Title: PE O-18:1_20:0

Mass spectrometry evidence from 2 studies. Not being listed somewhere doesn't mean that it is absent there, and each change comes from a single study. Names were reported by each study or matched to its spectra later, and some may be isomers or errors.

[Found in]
Abram cells (Canis lupus familiaris): 1 study
Angus cells (Canis lupus familiaris): 1 study
Bliley cells (Canis lupus familiaris): 1 study
CML10C2 cells (Canis lupus familiaris): 1 study
CML6M cells (Canis lupus familiaris): 1 study
CMT12 cells (Canis lupus familiaris): 1 study
CMT27 cells (Canis lupus familiaris): 1 study
CTAC cells (Canis lupus familiaris): 1 study
D17 cells (Canis lupus familiaris): 1 study
DH82 cells (Canis lupus familiaris): 1 study
Den-HSA cells (Canis lupus familiaris): 1 study
Gracie cells (Canis lupus familiaris): 1 study
HMPOS cells (Canis lupus familiaris): 1 study
Jones cells (Canis lupus familiaris): 1 study
OS24 cells (Canis lupus familiaris): 1 study
OSA8 cells (Canis lupus familiaris): 1 study
PARKS cells (Canis lupus familiaris): 1 study
SB cells (Canis lupus familiaris): 1 study
STSA-1 cells (Canis lupus familiaris): 1 study
Tyler1 cells (Canis lupus familiaris): 1 study
Tyler2 cells (Canis lupus familiaris): 1 study
brain (Mus musculus): 1 study